**F-box only protein 33 (FBXO33), Homo sapiens**

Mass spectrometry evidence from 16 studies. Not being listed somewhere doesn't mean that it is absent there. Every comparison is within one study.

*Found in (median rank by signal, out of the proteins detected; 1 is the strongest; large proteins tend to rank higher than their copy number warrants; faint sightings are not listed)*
  skeletal muscle | rank 2300 of 5100 (1 study)
  MIA PaCa-2 cells | rank 4100 of 8600 (1 study)
  lymphoma cell lines | rank 5200 of 9100 (1 study)
  PC-3 cells | rank 5400 of 9000 (1 study)
  LNCaP cells | rank 6100 of 8800 (1 study)

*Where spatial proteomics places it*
  nucleus | NCI-H1568 cells, NCI-H1975 cells, NCI-H2009 cells
  cytosol | SGBS preadipocytes

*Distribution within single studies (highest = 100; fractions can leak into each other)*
  MCF7 cells 100, BT-549 cells 74, LCC2 cells 73, HCC1954 cells 67, down to HCC1569 cells 53

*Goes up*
  Torin plus CK2 inhibitor vs Torin alone [cultured human cells (FamC set)]: 1.4× (n=4)
  Torin plus ATR inhibitor vs Torin alone [cultured human cells (FamC set)]: 1.4× (n=4)
  chronic heat stress 39 °C for 4 days vs 37 °C, wild type [human HEK293T cells]: 2.1× (n=3)
  elesclomol with CuCl2 vs vehicle (DMSO) [human HT-1080 fibrosarcoma cells]: 1.3× (n=3)
  10 µM TCBPA vs DMSO (8 days) [in vitro differentiated human SGBS adipocytes]: 1.9× (n=4)

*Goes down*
  doxycycline-induced SPG7 E409Q vs uninduced (DMSO) [human HEK cells with inducible His-tagged SPG7]: 2.3× (n=5)
  DMAG-17 (3 days) vs untreated [proliferative early-passage human IMR90 lung fibroblasts]: quantified only in untreated (n=3)
  serum starvation (0.01% FBS, 1 day) vs complete medium [proliferative early-passage human IMR90 lung fibroblasts]: 1.5× (n=3)
  passage 0 vs day 17 of differentiation [human induced pluripotent stem cells differentiated into keratinocytes in culture]: quantified only in Day 17 (n=5)
  day 3 of neuronal differentiation vs undifferentiated iPSCs [human KOLF2.1J iPSCs differentiated into neurons in culture]: 2.1× (n=5)
  day 10 of neuronal differentiation vs undifferentiated iPSCs [human KOLF2.1J iPSCs differentiated into neurons in culture]: 4.9× (n=5)
  day 14 of neuronal differentiation vs undifferentiated iPSCs [human KOLF2.1J iPSCs differentiated into neurons in culture]: 4.3× (n=5)
  day 21 of neuronal differentiation vs undifferentiated iPSCs [human KOLF2.1J iPSCs differentiated into neurons in culture]: 5× (n=5)

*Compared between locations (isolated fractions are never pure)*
  membrane/organelle fraction vs cytosol, resting cells [Homo sapiens CD4+ T cells]: 1.5× lower (n=3)